== Adult mouse visual cortex after miR-29a LNA antagomir versus scrambled LNA (group S) ==

Adult mice received intracortical injections into the visual cortex of either an LNA antagomir that inhibits miR-29a or a scrambled control LNA, and the cortex was then analysed. miR-29a is a microRNA that represses its target mRNAs, including extracellular matrix and chromatin regulators. It normally increases with age, and blocking it in adults reopened ocular dominance plasticity. Both groups belong to the subgroup the study labels 'S'.

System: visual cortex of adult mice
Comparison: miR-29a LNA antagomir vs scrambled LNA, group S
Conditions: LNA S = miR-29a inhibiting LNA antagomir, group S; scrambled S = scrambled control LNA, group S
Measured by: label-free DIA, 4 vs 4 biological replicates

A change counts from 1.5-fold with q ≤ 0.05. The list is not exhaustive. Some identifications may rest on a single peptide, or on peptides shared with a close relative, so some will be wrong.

Of 4657 proteins compared, 9 were higher and 3 lower in “LNA S” than in “scrambled S”.

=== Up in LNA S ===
Microtubule-associated serine/threonine-protein kinase 1 (Mast1) [8.6-fold, 4/4 agree]
Ephrin-B1 (Efnb1) [2.1-fold, 4/4 agree]
Junctophilin-3 (Jph3) [1.9-fold, 4/4 agree]
Prenylcysteine oxidase 1-like (Pcyox1l) [1.9-fold, 4/4 agree]
Lysosomal alpha-glucosidase (Gaa) [1.8-fold, 4/4 agree]
Guanylate-binding protein 2 (Gbp2) [1.7-fold, 4/4 agree]
ADP-ribosylation factor 3 (Arf3) [1.7-fold, 4/4 agree]
Membrane-associated progesterone receptor component 2 (Pgrmc2) [1.6-fold, 4/4 agree]
CD81 antigen (Cd81) [1.5-fold, 4/4 agree]

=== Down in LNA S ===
8-oxo-dGDP phosphatase NUDT18 (Nudt18) [2-fold, 4/4 agree]
Laminin subunit alpha-2 (Lama2) [1.6-fold, 4/4 agree]
Peptidyl-prolyl cis-trans isomerase NIMA-interacting 1 (Pin1) [1.5-fold, 4/4 agree]

Very few proteins differ, which fits a microRNA inhibitor acting on a limited set of targets. MAST1, a microtubule-associated kinase, shows by far the largest rise, and the axon-guidance ligand ephrin-B1 is also higher. Inhibiting a microRNA should mainly raise its targets, but not every increase need be a direct miR-29a target.